Trypanosoma cruzi TCDM_03640 – CBS domain-containing protein [V5BSS4]

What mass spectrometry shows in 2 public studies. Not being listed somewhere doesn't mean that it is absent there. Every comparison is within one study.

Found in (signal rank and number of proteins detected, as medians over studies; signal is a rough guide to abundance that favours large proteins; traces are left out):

- cultured cells (Trypanosoma cruzi with Rattus norvegicus)  no. 830 of 3100 (1 study)
- cultured cells  no. 1400 of 3400 (2 studies, 1200 to 1700)

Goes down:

- cell-derived trypomastigotes vs epimastigotes — Trypanosoma cruzi Sylvio X10 cell culture-derived trypomastigotes from infected H9-C2 cardiomyocyte cultures vs Trypanosoma cruzi Sylvio X10 epimastigotes from axenic culture — 1.4x (n=4)